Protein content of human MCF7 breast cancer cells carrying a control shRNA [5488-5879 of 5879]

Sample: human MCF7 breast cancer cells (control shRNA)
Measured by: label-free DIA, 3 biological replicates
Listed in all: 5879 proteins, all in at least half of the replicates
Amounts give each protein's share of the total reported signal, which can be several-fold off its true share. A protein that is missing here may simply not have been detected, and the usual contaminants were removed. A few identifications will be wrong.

Dolichyl-diphosphooligosaccharide--protein glycosyltransferase subunit TUSC3 (TUSC3): 3.6 ppm; Phosphatidylinositol-3,5-bisphosphate 3-phosphatase MTMR4 (MTMR4): 3.6 ppm; Lysine-specific demethylase 3A (KDM3A): 3.6 ppm; F-box/LRR-repeat protein 15 (FBXL15): 3.6 ppm; Caveolae-associated protein 1 (CAVIN1): 3.6 ppm; ADP-ribosylation factor-binding protein GGA3 (GGA3): 3.6 ppm; Ubiquitin carboxyl-terminal hydrolase 54 (USP54): 3.6 ppm; Centrosomal protein of 170 kDa (CEP170): 3.6 ppm; Recombining binding protein suppressor of hairless (RBPJ): 3.5 ppm.
Beta-1,3-galactosyltransferase 6 (B3GALT6): 3.5 ppm; ZZ-type zinc finger-containing protein 3 (ZZZ3): 3.5 ppm; Centrosomal protein of 192 kDa (CEP192): 3.5 ppm; Plakophilin-1 (PKP1): 3.5 ppm, found in 2 of 3; Intermediate conductance calcium-activated potassium channel protein 4 (KCNN4): 3.5 ppm; Pleckstrin homology domain-containing family A member 3 (PLEKHA3): 3.5 ppm; Transcription factor Sp3 (SP3): 3.5 ppm; Cytochrome c oxidase copper chaperone (COX17): 3.5 ppm; Pleckstrin homology domain-containing family M member 2 (PLEKHM2): 3.4 ppm.
WD repeat-containing protein 91 (WDR91): 3.4 ppm; NADH dehydrogenase [ubiquinone] 1 alpha subcomplex subunit 11 (NDUFA11): 3.4 ppm; N-acetylglucosamine-1-phosphotransferase subunits alpha/beta (GNPTAB): 3.4 ppm; Arylsulfatase A (ARSA): 3.4 ppm; Zinc finger protein 330 (ZNF330): 3.4 ppm; Protein AAR2 homolog (AAR2): 3.4 ppm; Polypeptide N-acetylgalactosaminyltransferase 12 (GALNT12): 3.4 ppm; Voltage-dependent L-type calcium channel subunit beta-3 (CACNB3): 3.4 ppm; Selenocysteine insertion sequence-binding protein 2 (SECISBP2): 3.4 ppm.
Phospholipid-transporting ATPase ID (ATP8B2): 3.4 ppm; Membrane-associated phosphatidylinositol transfer protein 1 (PITPNM1): 3.4 ppm; Coiled-coil domain-containing protein 90B, mitochondrial (CCDC90B): 3.4 ppm; Calpain-15 (CAPN15): 3.4 ppm; Ephrin type-B receptor 3 (EPHB3): 3.4 ppm; Lysine-specific histone demethylase 2 (KDM1B): 3.3 ppm; SLIT-ROBO Rho GTPase-activating protein 1 (SRGAP1): 3.3 ppm; Probable ATP-dependent RNA helicase DDX59 (DDX59): 3.3 ppm; Probable ATP-dependent RNA helicase DDX49 (DDX49): 3.3 ppm.
Fanconi anemia group I protein (FANCI): 3.3 ppm; Monocarboxylate transporter 2 (SLC16A7): 3.3 ppm; 12S rRNA N(4)-cytidine methyltransferase METTL15 (METTL15): 3.3 ppm; Proteasome maturation protein (POMP): 3.3 ppm; Villin-1 (VIL1): 3.3 ppm; CCR4-NOT transcription complex subunit 4 (CNOT4): 3.3 ppm; Band 4.1-like protein 4B (EPB41L4B): 3.3 ppm; BCLAF1 and THRAP3 family member 3 (BCLAF3): 3.3 ppm, found in 2 of 3; Sodium-dependent phosphate transporter 2 (SLC20A2): 3.3 ppm.
Dual specificity protein kinase TTK (TTK): 3.3 ppm; PDZ domain-containing protein 8 (PDZD8): 3.3 ppm; Optineurin (OPTN): 3.3 ppm; Protein MIS12 homolog (MIS12): 3.3 ppm, found in 2 of 3; Synaptotagmin-7 (SYT7): 3.3 ppm; Mediator of RNA polymerase II transcription subunit 12-like protein (MED12L): 3.2 ppm; Protein mono-ADP-ribosyltransferase PARP9 (PARP9): 3.2 ppm; Neurochondrin (NCDN): 3.2 ppm; Pseudouridylate synthase RPUSD2 (RPUSD2): 3.2 ppm.
Mitochondrial pyruvate carrier 2 (MPC2): 3.2 ppm; Diacylglycerol kinase epsilon (DGKE): 3.2 ppm; Inactive tyrosine-protein kinase PEAK1 (PEAK1): 3.2 ppm; Glutamate receptor-interacting protein 1 (GRIP1): 3.2 ppm; EGF-containing fibulin-like extracellular matrix protein 1 (EFEMP1): 3.2 ppm; Histone acetyltransferase KAT6B (KAT6B): 3.2 ppm; Cyclin-A2 (CCNA2): 3.2 ppm; Shugoshin 1 (SGO1): 3.1 ppm; Homeobox protein Hox-A5 (HOXA5): 3.1 ppm.
Male-specific lethal 1 homolog (MSL1): 3.1 ppm; BOS complex subunit NOMO2 (NOMO2): 3.1 ppm; Protein Jumonji (JARID2): 3.1 ppm; GMP reductase 2 (GMPR2): 3.1 ppm; E3 SUMO-protein ligase PIAS1 (PIAS1): 3.1 ppm; Keratinocyte differentiation factor 1 (KDF1): 3.1 ppm; Protein disulfide isomerase CRELD2 (CRELD2): 3.1 ppm; NADH dehydrogenase (ubiquinone) complex I, assembly factor 6 (NDUFAF6): 3.1 ppm; Fibulin-1 (FBLN1): 3.1 ppm.
Uncharacterized protein C15orf39 (C15orf39): 3.1 ppm; Transcription factor E2F6 (E2F6): 3.1 ppm; Intraflagellar transport protein 80 homolog (IFT80): 3 ppm; Beta-1,4-galactosyltransferase 7 (B4GALT7): 3 ppm; m7GpppX diphosphatase (DCPS): 3 ppm; Ras-related protein Rab-32 (RAB32): 3 ppm; Trinucleotide repeat-containing gene 6C protein (TNRC6C): 3 ppm; N-acetyltransferase ESCO2 (ESCO2): 3 ppm; E3 ubiquitin-protein ligase Jade-2 (JADE2): 3 ppm, found in 2 of 3.
Voltage-dependent calcium channel beta subunit-associated regulatory protein (CBARP): 3 ppm; Actin-binding protein WASF1 (WASF1): 3 ppm; 2-amino-3-ketobutyrate coenzyme A ligase, mitochondrial (GCAT): 3 ppm; Hemicentin-1 (HMCN1): 3 ppm, found in 2 of 3; Kinesin-like protein KIF15 (KIF15): 3 ppm; High mobility group nucleosome-binding domain-containing protein 4 (HMGN4): 3 ppm; Cytoskeleton-associated protein 2 (CKAP2): 3 ppm; Histone-lysine N-methyltransferase SETMAR (SETMAR): 3 ppm, found in 2 of 3; Mastermind-like protein 1 (MAML1): 3 ppm.
Syndecan-4 (SDC4): 2.9 ppm; Nuclear envelope pore membrane protein POM 121 (POM121): 2.9 ppm; Merlin (NF2): 2.9 ppm; Nuclear transcription factor Y subunit alpha (NFYA): 2.9 ppm; PHD finger protein 12 (PHF12): 2.9 ppm; Dual specificity protein kinase CLK4 (CLK4): 2.9 ppm, found in 2 of 3; Zinc finger matrin-type protein 5 (ZMAT5): 2.9 ppm; TANK-binding kinase 1-binding protein 1 (TBKBP1): 2.9 ppm; BCL2/adenovirus E1B 19 kDa protein-interacting protein 3-like (BNIP3L): 2.9 ppm.
Protein Abitram (ABITRAM): 2.9 ppm; Fibroblast growth factor receptor-like 1 (FGFRL1): 2.9 ppm; Hyaluronan mediated motility receptor (HMMR): 2.9 ppm; LanC-like protein 2 (LANCL2): 2.9 ppm; Zinc finger FYVE domain-containing protein 1 (ZFYVE1): 2.9 ppm; Single-stranded DNA-binding protein 3 (SSBP3): 2.9 ppm; Mitochondrial glutathione transporter SLC25A39 (SLC25A39): 2.9 ppm; Cell cycle progression protein 1 (CCPG1): 2.9 ppm; Enolase-phosphatase E1 (ENOPH1): 2.9 ppm.
Protein Mis18-alpha (MIS18A): 2.9 ppm, found in 2 of 3; Insulin receptor substrate 2 (IRS2): 2.9 ppm, found in 2 of 3; Uncharacterized protein KIAA0513 (KIAA0513): 2.9 ppm, found in 2 of 3; Copper-transporting ATPase 2 (ATP7B): 2.9 ppm; Kinase suppressor of Ras 1 (KSR1): 2.9 ppm; Activity-dependent neuroprotector homeobox protein 2 (ADNP2): 2.9 ppm; Golgin-45 (BLZF1): 2.9 ppm; Tubulin-specific chaperone cofactor E-like protein (TBCEL): 2.9 ppm, found in 2 of 3; RNA-binding motif protein, X-linked 2 (RBMX2): 2.9 ppm.
Consortin (CNST): 2.9 ppm; Peroxynitrite isomerase THAP4 (THAP4): 2.8 ppm; Leucine zipper transcription factor-like protein 1 (LZTFL1): 2.8 ppm, found in 2 of 3; Zinc finger protein 672 (ZNF672): 2.8 ppm; Heme oxygenase 1 (HMOX1): 2.8 ppm, found in 2 of 3; Protein kinase C epsilon type (PRKCE): 2.8 ppm; 26S proteasome complex subunit SEM1 (SEM1): 2.8 ppm; Mitogen-activated protein kinase kinase kinase kinase 3 (MAP4K3): 2.8 ppm; Myotubularin-related protein 12 (MTMR12): 2.8 ppm.
Intercellular adhesion molecule 1 (ICAM1): 2.8 ppm, found in 2 of 3; RB1-inducible coiled-coil protein 1 (RB1CC1): 2.8 ppm; Phosphatidylinositide phosphatase SAC2 (INPP5F): 2.8 ppm; Gamma-tubulin complex component 3 (TUBGCP3): 2.8 ppm; Signal-transducing adaptor protein 2 (STAP2): 2.8 ppm; Rho GTPase-activating protein 5 (ARHGAP5): 2.8 ppm; Activating signal cointegrator 1 complex subunit 1 (ASCC1): 2.8 ppm; Disco-interacting protein 2 homolog C (DIP2C): 2.8 ppm; Tetratricopeptide repeat protein 14 (TTC14): 2.8 ppm.
Cytoplasmic tRNA 2-thiolation protein 2 (CTU2): 2.8 ppm; Histone-lysine N-methyltransferase SETD5 (SETD5): 2.8 ppm; Centrin-3 (CETN3): 2.8 ppm; Sodium-coupled neutral amino acid symporter 1 (SLC38A1): 2.7 ppm; Alpha-1,2-mannosyltransferase ALG9 (ALG9): 2.7 ppm; Mannosyl-oligosaccharide 1,2-alpha-mannosidase IA (MAN1A1): 2.7 ppm; Metalloendopeptidase OMA1, mitochondrial (OMA1): 2.7 ppm; 1-acylglycerol-3-phosphate O-acyltransferase ABHD5 (ABHD5): 2.7 ppm; GDNF-inducible zinc finger protein 1 (GZF1): 2.7 ppm.
Sphingomyelin phosphodiesterase (SMPD1): 2.7 ppm; Mitochondrial fission regulator 2 (MTFR2): 2.7 ppm; Serine/threonine-protein kinase PLK1 (PLK1): 2.7 ppm; Protein mono-ADP-ribosyltransferase PARP14 (PARP14): 2.7 ppm; Raftlin (RFTN1): 2.7 ppm, found in 2 of 3; Protein jagged-2 (JAG2): 2.7 ppm; Proteasome subunit beta type-10 (PSMB10): 2.6 ppm; BMP-2-inducible protein kinase (BMP2K): 2.6 ppm; Protein O-glucosyltransferase 3 (POGLUT3): 2.6 ppm.
Maleylacetoacetate isomerase (GSTZ1): 2.6 ppm; Protein O-glucosyltransferase 2 (POGLUT2): 2.6 ppm; Dedicator of cytokinesis protein 5 (DOCK5): 2.6 ppm; Neurabin-1 (PPP1R9A): 2.6 ppm; Target of EGR1 protein 1 (TOE1): 2.6 ppm; Huntingtin-interacting protein K (HYPK): 2.6 ppm; Spindle and centriole-associated protein 1 (SPICE1): 2.6 ppm; Acyl-CoA-binding domain-containing protein 7 (ACBD7): 2.6 ppm; Probable E3 ubiquitin-protein ligase HECTD4 (HECTD4): 2.6 ppm.
Forkhead box protein P1 (FOXP1): 2.6 ppm, found in 2 of 3; Collagen alpha-1(V) chain (COL5A1): 2.6 ppm; Tyrosine-protein kinase ABL2 (ABL2): 2.6 ppm; Flap endonuclease GEN homolog 1 (GEN1): 2.6 ppm; Protein FAM89A (FAM89A): 2.6 ppm; Ubiquitin domain-containing protein 2 (UBTD2): 2.6 ppm; Serine/threonine-protein kinase N3 (PKN3): 2.5 ppm; GATOR2 complex protein WDR59 (WDR59): 2.5 ppm; Mediator of RNA polymerase II transcription subunit 27 (MED27): 2.5 ppm.
Uncharacterized protein C11orf52 (C11orf52): 2.5 ppm; Lysyl oxidase homolog 1 (LOXL1): 2.5 ppm; Serine/threonine-protein kinase SMG1 (SMG1): 2.5 ppm; TBC1 domain family member 4 (TBC1D4): 2.5 ppm; Histone acetyltransferase KAT8 (KAT8): 2.5 ppm; Alpha-1,3-mannosyl-glycoprotein 4-beta-N-acetylglucosaminyltransferase A (MGAT4A): 2.5 ppm, found in 2 of 3; Lysine-specific demethylase 4B (KDM4B): 2.5 ppm; BRCA1-A complex subunit Abraxas 1 (ABRAXAS1): 2.5 ppm, found in 2 of 3; 6-phosphofructo-2-kinase/fructose-2,6-bisphosphatase 2 (PFKFB2): 2.5 ppm.
Endosome-associated-trafficking regulator 1 (ENTR1): 2.5 ppm; BCL2/adenovirus E1B 19 kDa protein-interacting protein 2 (BNIP2): 2.5 ppm; tRNA (guanine(10)-N(2))-methyltransferase TRMT11 (TRMT11): 2.4 ppm; Capping protein, Arp2/3 and myosin-I linker protein 2 (CARMIL2): 2.4 ppm; Vesicle transport protein SFT2C (SFT2D3): 2.4 ppm, found in 2 of 3; Cathepsin L2 (CTSV): 2.4 ppm; Sestrin-2 (SESN2): 2.4 ppm, found in 2 of 3; mRNA-decapping enzyme 1A (DCP1A): 2.4 ppm; NPC intracellular cholesterol transporter 2 (NPC2): 2.4 ppm.
Iroquois-class homeodomain protein IRX-1 (IRX1): 2.4 ppm, found in 2 of 3; Mediator of RNA polymerase II transcription subunit 13-like (MED13L): 2.4 ppm; RecQ-mediated genome instability protein 2 (RMI2): 2.4 ppm; Phosphatidylinositol 4-kinase alpha (PI4KA): 2.4 ppm; Trans-Golgi network integral membrane protein 2 (TGOLN2): 2.3 ppm; EVI5-like protein (EVI5L): 2.3 ppm; Zinc finger protein 467 (ZNF467): 2.3 ppm; Calcium/calmodulin-dependent protein kinase kinase 2 (CAMKK2): 2.3 ppm; Presenilin-1 (PSEN1): 2.3 ppm.
Histone-lysine N-methyltransferase SUV39H1 (SUV39H1): 2.3 ppm, found in 2 of 3; Cyanocobalamin reductase / alkylcobalamin dealkylase (MMACHC): 2.3 ppm; Inositol monophosphatase 1 (IMPA1): 2.3 ppm; Serine/threonine-protein kinase tousled-like 1 (TLK1): 2.3 ppm, found in 2 of 3; Autophagy protein 5 (ATG5): 2.3 ppm, found in 2 of 3; Cotranscriptional regulator ARB2A (ARB2A): 2.3 ppm, found in 2 of 3; E3 ubiquitin-protein ligase TRIM32 (TRIM32): 2.3 ppm; Paired amphipathic helix protein Sin3b (SIN3B): 2.3 ppm; Solute carrier family 15 member 4 (SLC15A4): 2.2 ppm, found in 2 of 3.
Insulin-like growth factor-binding protein 4 (IGFBP4): 2.2 ppm; HMG box-containing protein 1 (HBP1): 2.2 ppm, found in 2 of 3; Nuclear autoantigen Sp-100 (SP100): 2.2 ppm; Protein CEBPZOS (CEBPZOS): 2.2 ppm, found in 2 of 3; Myb/SANT-like DNA-binding domain-containing protein 7 (MSANTD7): 2.2 ppm; Alpha- and gamma-adaptin-binding protein p34 (AAGAB): 2.2 ppm; Stress-associated endoplasmic reticulum protein 2 (SERP2/SERP1): 2.2 ppm, found in 2 of 3; Protein O-mannosyl-transferase 2 (POMT2): 2.2 ppm; Sodium/potassium-transporting ATPase subunit alpha-3 (ATP1A3): 2.2 ppm, found in 2 of 3.
GPN-loop GTPase 1 (GPN1): 2.2 ppm; Myocardin-related transcription factor A (MRTFA): 2.2 ppm; Zinc finger protein 652 (ZNF652): 2.1 ppm; WASP homolog-associated protein with actin, membranes and microtubules (WHAMM): 2.1 ppm, found in 2 of 3; E3 ubiquitin-protein ligase UBR1 (UBR1): 2.1 ppm, found in 2 of 3; Carboxypeptidase Q (CPQ): 2.1 ppm, found in 2 of 3; tRNA-splicing endonuclease subunit Sen15 (TSEN15): 2.1 ppm; Mitotic checkpoint serine/threonine-protein kinase BUB1 beta (BUB1B): 2.1 ppm; ADP-ribosylation factor 6 (ARF6): 2.1 ppm.
DNA-binding protein REPIN1 (REPIN1): 2.1 ppm; Rapamycin-insensitive companion of mTOR (RICTOR): 2.1 ppm; Rho guanine nucleotide exchange factor 5 (ARHGEF5): 2.1 ppm; Nuclear distribution protein nudE homolog 1 (NDE1): 2.1 ppm, found in 2 of 3; BCL2/adenovirus E1B 19 kDa protein-interacting protein 3 (BNIP3): 2.1 ppm; IQ motif and SEC7 domain-containing protein 1 (IQSEC1): 2.1 ppm; Cytosolic endo-beta-N-acetylglucosaminidase (ENGASE): 2.1 ppm; Phosphoglucomutase-1 (PGM1): 2.1 ppm; Proteasome assembly chaperone 3 (PSMG3): 2.1 ppm, found in 2 of 3.
Sushi domain-containing protein 2 (SUSD2): 2.1 ppm; Activin receptor type-1 (ACVR1): 2.1 ppm; Nucleoside diphosphate-linked moiety X motif 6 (NUDT6): 2.1 ppm; Actin-binding LIM protein 2 (ABLIM2): 2.1 ppm; MAPK regulated corepressor interacting protein 2 (MCRIP2): 2.1 ppm; Nuclear factor of activated T-cells 5 (NFAT5): 2.1 ppm; DNA polymerase epsilon subunit 2 (POLE2): 2 ppm; Uncharacterized protein C4orf54 (C4orf54): 2 ppm; Nuclease EXOG, mitochondrial (EXOG): 2 ppm.
CDK5 regulatory subunit-associated protein 2 (CDK5RAP2): 2 ppm; Cytokine receptor-like factor 1 (CRLF1): 2 ppm, found in 2 of 3; Synaptosomal-associated protein 47 (SNAP47): 2 ppm; Krueppel-like factor 4 (KLF4): 2 ppm; Histone-lysine N-methyltransferase ASH1L (ASH1L): 2 ppm; Ribonuclease 3 (DROSHA): 2 ppm; AP-3 complex subunit beta-2 (AP3B2): 2 ppm, found in 2 of 3; Quinone oxidoreductase-like protein 1 (CRYZL1): 2 ppm, found in 2 of 3; Tubulin-specific chaperone D (TBCD): 2 ppm.
Sterol regulatory element-binding protein cleavage-activating protein (SCAP): 2 ppm; Inositol 1,4,5-trisphosphate receptor-interacting protein (ITPRIP): 2 ppm; Gamma-tubulin complex component 6 (TUBGCP6): 2 ppm; Phagosome assembly factor 1 (PHAF1): 1.9 ppm, found in 2 of 3; Ubiquitin thioesterase otulin (OTULIN): 1.9 ppm; Zinc finger CCCH domain-containing protein 11B (ZC3H11B): 1.9 ppm, found in 2 of 3; Chloride channel protein 2 (CLCN2): 1.9 ppm; DNA excision repair protein ERCC-5 (ERCC5): 1.9 ppm; Palmitoyltransferase ZDHHC20 (ZDHHC20): 1.9 ppm.
Sterol regulatory element-binding protein 2 (SREBF2): 1.9 ppm; Regulatory factor X-associated protein (RFXAP): 1.9 ppm; Connector enhancer of kinase suppressor of ras 1 (CNKSR1): 1.8 ppm; Protein phosphatase Slingshot homolog 1 (SSH1): 1.8 ppm; FERM, ARHGEF and pleckstrin domain-containing protein 2 (FARP2): 1.8 ppm; PRKCA-binding protein (PICK1): 1.8 ppm; Protein unc-13 homolog B (UNC13B): 1.8 ppm; Protein ECT2 (ECT2): 1.8 ppm; UV-stimulated scaffold protein A (UVSSA): 1.8 ppm.
DEP domain-containing mTOR-interacting protein (DEPTOR): 1.8 ppm; GPI ethanolamine phosphate transferase 3, catalytic subunit (PIGO): 1.8 ppm, found in 2 of 3; Ribosomal protein S6 kinase alpha-1 (RPS6KA1): 1.8 ppm, found in 2 of 3; Casein kinase I isoform epsilon (CSNK1E): 1.8 ppm; Segment polarity protein dishevelled homolog DVL-1 (DVL1): 1.8 ppm; Cyclin-dependent kinase 8 (CDK8): 1.8 ppm; Serine/arginine-rich splicing factor 8 (SRSF8): 1.8 ppm; Retinoblastoma-like protein 2 (RBL2): 1.8 ppm; Uncharacterized protein C1orf21 (C1orf21): 1.8 ppm.
E3 ubiquitin-protein ligase PPP1R11 (PPP1R11): 1.8 ppm; Intracellular hyaluronan-binding protein 4 (HABP4): 1.8 ppm, found in 2 of 3; EH domain-binding protein 1 (EHBP1): 1.8 ppm; Derlin-2 (DERL2): 1.8 ppm, found in 2 of 3; Histone lysine demethylase PHF8 (PHF8): 1.7 ppm; Cyclin-dependent kinase 4 inhibitor B (CDKN2B): 1.7 ppm; Receptor expression-enhancing protein 1 (REEP1): 1.7 ppm; SH3 domain-binding protein 5 (SH3BP5): 1.7 ppm, found in 2 of 3; Ribosomal oxygenase 2 (RIOX2): 1.7 ppm, found in 2 of 3.
Ankyrin repeat and SOCS box protein 9 (ASB9): 1.7 ppm; Vacuolar protein sorting-associated protein 37A (VPS37A): 1.7 ppm; E3 ubiquitin-protein ligase MSL2 (MSL2): 1.6 ppm; Tyrosine-protein phosphatase non-receptor type 21 (PTPN21): 1.6 ppm, found in 2 of 3; Metal transporter CNNM2 (CNNM2): 1.6 ppm; Phosphatidylinositol 4-kinase type 2-beta (PI4K2B): 1.6 ppm, found in 2 of 3; TLE family member 5 (TLE5): 1.6 ppm, found in 2 of 3; Cytoplasmic tRNA 2-thiolation protein 1 (CTU1): 1.6 ppm; Bifunctional coenzyme A synthase (COASY): 1.6 ppm.
Solute carrier family 38 member 10 (SLC38A10): 1.5 ppm; Cyclin-T2 (CCNT2): 1.5 ppm; Negative regulator of P-body association (NBDY): 1.5 ppm; Dynein axonemal heavy chain 8 (DNAH8): 1.5 ppm; Cyclin-K (CCNK): 1.5 ppm; Cysteine-rich tail protein 1 (CYSRT1): 1.5 ppm; Natural resistance-associated macrophage protein 2 (SLC11A2): 1.5 ppm, found in 2 of 3; Unconventional myosin-IXa (MYO9A): 1.5 ppm, found in 2 of 3; Calcineurin subunit B type 1 (PPP3R1): 1.5 ppm.
Ubiquitin carboxyl-terminal hydrolase 28 (USP28): 1.5 ppm; Golgin subfamily A member 7 (GOLGA7): 1.5 ppm; WD repeat-containing protein 47 (WDR47): 1.5 ppm, found in 2 of 3; Dedicator of cytokinesis protein 8 (DOCK8): 1.5 ppm, found in 2 of 3; TRAF family member-associated NF-kappa-B activator (TANK): 1.4 ppm, found in 2 of 3; Maestro heat-like repeat-containing protein family member 1 (MROH1): 1.4 ppm; Anaphase-promoting complex subunit 2 (ANAPC2): 1.4 ppm, found in 2 of 3; E3 ubiquitin-protein ligase RNF6 (RNF6): 1.4 ppm; AP-4 complex accessory subunit Tepsin (TEPSIN): 1.4 ppm.
Adenosylhomocysteinase 3 (AHCYL2): 1.4 ppm; Hamartin (TSC1): 1.4 ppm; Di-N-acetylchitobiase (CTBS): 1.4 ppm, found in 2 of 3; MMS19 nucleotide excision repair protein homolog (MMS19): 1.4 ppm; Sortilin-related receptor (SORL1): 1.4 ppm, found in 2 of 3; Transmembrane protein 120B (TMEM120B): 1.4 ppm, found in 2 of 3; Volume-regulated anion channel subunit LRRC8E (LRRC8E): 1.4 ppm, found in 2 of 3; Threonine--tRNA ligase 2, cytoplasmic (TARS3): 1.4 ppm; G-protein coupled receptor-associated sorting protein 2 (GPRASP2): 1.3 ppm.
Protein ARV1 (ARV1): 1.3 ppm; Septin-5 (SEPTIN5): 1.3 ppm, found in 2 of 3; Protein bicaudal D homolog 1 (BICD1): 1.3 ppm; Vacuole membrane protein 1 (VMP1): 1.3 ppm; ProSAAS (PCSK1N): 1.2 ppm; Phosphomannomutase 1 (PMM1): 1.2 ppm, found in 2 of 3; Zinc finger protein 644 (ZNF644): 1.2 ppm; HLA class I histocompatibility antigen, alpha chain E (HLA-E): 1.2 ppm; Ataxin-7-like protein 3 (ATXN7L3): 1.2 ppm.
RNA exonuclease 1 homolog (REXO1): 1.2 ppm; 1-phosphatidylinositol 4,5-bisphosphate phosphodiesterase gamma-2 (PLCG2): 1.2 ppm; Putative golgin subfamily A member 8I (GOLGA8IP): 1.2 ppm; UPF0415 protein C7orf25 (C7orf25): 1.2 ppm, found in 2 of 3; Peroxisomal biogenesis factor 19 (PEX19): 1.2 ppm; Epidermal growth factor-like protein 7 (EGFL7): 1.2 ppm; Glutamine and serine-rich protein 1 (QSER1): 1.2 ppm; Ral guanine nucleotide dissociation stimulator-like 2 (RGL2): 1.2 ppm, found in 2 of 3; Disco-interacting protein 2 homolog A (DIP2A): 1.1 ppm.
Phospholipid scramblase 3 (PLSCR3): 1.1 ppm; Forkhead box protein J3 (FOXJ3): 1.1 ppm; Beta-soluble NSF attachment protein (NAPB): 1.1 ppm, found in 2 of 3; Intraflagellar transport protein 22 homolog (IFT22): 1.1 ppm, found in 2 of 3; Zinc finger CCHC domain-containing protein 9 (ZCCHC9): 1.1 ppm, found in 2 of 3; Junction-mediating and -regulatory protein (JMY): 1.1 ppm, found in 2 of 3; DnaJ homolog subfamily C member 5 (DNAJC5): 1 ppm; Cytochrome P450 20A1 (CYP20A1): 1 ppm, found in 2 of 3; Zinc finger CCCH domain-containing protein 6 (ZC3H6): 1 ppm.
Zinc finger HIT domain-containing protein 1 (ZNHIT1): 1 ppm; Inhibitor of growth protein 1 (ING1): 1 ppm; Zinc finger protein 174 (ZNF174): 0.98 ppm; Chondroitin sulfate synthase 2 (CHPF): 0.98 ppm, found in 2 of 3; Podocalyxin-like protein 2 (PODXL2): 0.98 ppm; 1-phosphatidylinositol 4,5-bisphosphate phosphodiesterase beta-4 (PLCB4): 0.97 ppm, found in 2 of 3; Prostate tumor-overexpressed gene 1 protein (PTOV1): 0.96 ppm; Kinesin heavy chain isoform 5C (KIF5C): 0.96 ppm; AF4/FMR2 family member 1 (AFF1): 0.95 ppm.
Dol-P-Man:Man(5)GlcNAc(2)-PP-Dol alpha-1,3-mannosyltransferase (ALG3): 0.94 ppm; Ena/VASP-like protein (EVL): 0.91 ppm; Keratinocyte-associated protein 3 (KRTCAP3): 0.89 ppm; Synaptojanin-2 (SYNJ2): 0.88 ppm; Laminin subunit beta-3 (LAMB3): 0.88 ppm, found in 2 of 3; Procollagen galactosyltransferase 2 (COLGALT2): 0.87 ppm; EF-hand calcium-binding domain-containing protein 4A (CRACR2B): 0.86 ppm, found in 2 of 3; Centrosomal protein of 85 kDa (CEP85): 0.84 ppm, found in 2 of 3; U2 small nuclear ribonucleoprotein auxiliary factor 35 kDa subunit-related protein 2 (ZRSR2): 0.84 ppm, found in 2 of 3.
HMG domain-containing protein 4 (HMGXB4): 0.82 ppm; Fibroblast growth factor receptor 4 (FGFR4): 0.82 ppm, found in 2 of 3; Actin-binding LIM protein 1 (ABLIM1): 0.81 ppm; OTU domain-containing protein 3 (OTUD3): 0.79 ppm, found in 2 of 3; Thymosin beta-4 (TMSB4X): 0.77 ppm, found in 2 of 3; Zinc finger protein 761 (ZNF761): 0.73 ppm; Protrudin (ZFYVE27): 0.72 ppm; Zinc finger protein 3 (ZNF3): 0.71 ppm; F-box only protein 38 (FBXO38): 0.68 ppm, found in 2 of 3.
Rho guanine nucleotide exchange factor 10 (ARHGEF10): 0.66 ppm, found in 2 of 3; AP-1 complex-associated regulatory protein (AP1AR): 0.66 ppm; Mediator of RNA polymerase II transcription subunit 31 (MED31): 0.63 ppm, found in 2 of 3; A-kinase anchor protein 12 (AKAP12): 0.57 ppm, found in 2 of 3; Teneurin-3 (TENM3): 0.57 ppm; E3 ubiquitin-protein ligase CHFR (CHFR): 0.51 ppm; Calcium channel flower homolog (CACFD1): 0.51 ppm, found in 2 of 3; CUE domain-containing protein 2 (CUEDC2): 0.5 ppm, found in 2 of 3; BTB/POZ domain-containing protein KCTD3 (KCTD3): 0.48 ppm.
Zinc finger protein 317 (ZNF317): 0.39 ppm, found in 2 of 3; Glutathione hydrolase 7 (GGT7): 0.35 ppm, found in 2 of 3; High mobility group nucleosome-binding domain-containing protein 3 (HMGN3): 0.34 ppm, found in 2 of 3; Intraflagellar transport protein 172 homolog (IFT172): 0.33 ppm, found in 2 of 3; Protein unc-93 homolog B1 (UNC93B1): 0.31 ppm, found in 2 of 3.